## Human plasma metabolites after antibiotics and bowel purge in habitual vegans

Adults who had followed a vegan diet for at least six months kept eating it at home. They came to the hospital for oral vancomycin and neomycin on days 6–8 and a polyethylene glycol bowel purge on day 7 to deplete the gut microbiota. Plasma on day 9 is compared with plasma at baseline.

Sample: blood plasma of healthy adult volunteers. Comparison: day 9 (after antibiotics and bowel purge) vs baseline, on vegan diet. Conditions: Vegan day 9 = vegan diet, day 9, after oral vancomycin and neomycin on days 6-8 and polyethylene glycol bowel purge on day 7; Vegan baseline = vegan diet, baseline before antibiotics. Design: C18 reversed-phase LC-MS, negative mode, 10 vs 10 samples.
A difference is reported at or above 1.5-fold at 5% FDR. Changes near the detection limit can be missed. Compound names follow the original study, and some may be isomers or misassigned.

Of 66 compounds tested, none was higher and 5 lower in “Vegan day 9” than in “Vegan baseline”.

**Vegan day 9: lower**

| metabolite | fold | q |
| --- | --- | --- |
| Deoxycholic acid | 59x | 4e-08 |
| Chenodeoxycholic acid | 7.9x | 0.008 |
| 4-Hydroxystyrene | 2.3x | 0.001 |
| 4-Hydroxyphenylacetic acid | 2x | 0.008 |
| Phenyllactic acid | 1.8x | 0.02 |

Deoxycholic acid, a secondary bile acid made by gut bacteria, shows by far the largest drop. Several microbial aromatic metabolites, such as 4-hydroxyphenylacetic acid and phenyllactic acid, also fall, consistent with fewer gut bacteria.